## PSMC4 (26S proteasome regulatory subunit 6B), Macaca fascicularis [Q4R7L3]

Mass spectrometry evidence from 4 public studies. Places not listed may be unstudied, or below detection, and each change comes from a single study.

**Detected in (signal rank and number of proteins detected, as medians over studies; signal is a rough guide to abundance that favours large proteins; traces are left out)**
sperm	#500 of 1500 (1 study)
cerebral cortex	#990 of 5300 (1 study)
spinal cord	#1400 of 5200 (1 study)
liver	#1800 of 4300 (1 study)

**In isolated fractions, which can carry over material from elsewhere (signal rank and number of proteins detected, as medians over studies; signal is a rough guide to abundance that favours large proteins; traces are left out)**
cerebral cortex, synaptosomes	#840 of 7900 (1 study)